# Canis lupus CUTA CutA divalent cation tolerance homolog

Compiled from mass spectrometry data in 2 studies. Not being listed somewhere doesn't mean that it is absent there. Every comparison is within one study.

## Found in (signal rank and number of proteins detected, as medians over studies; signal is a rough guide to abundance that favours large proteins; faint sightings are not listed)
• cerebrospinal fluid	rank 250 of 1000 (1 study)
• endothelial colony-forming cells	rank 1700 of 7200 (1 study)

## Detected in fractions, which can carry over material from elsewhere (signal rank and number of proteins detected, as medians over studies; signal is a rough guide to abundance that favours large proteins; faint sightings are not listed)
• cerebrospinal fluid, depleted of abundant proteins	rank 150 of 1100 (1 study)

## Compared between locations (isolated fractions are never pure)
• SEC fraction 3 (EV-enriched) vs intact CSF — pooled cerebrospinal fluid from dogs — 2.4x lower (n=3)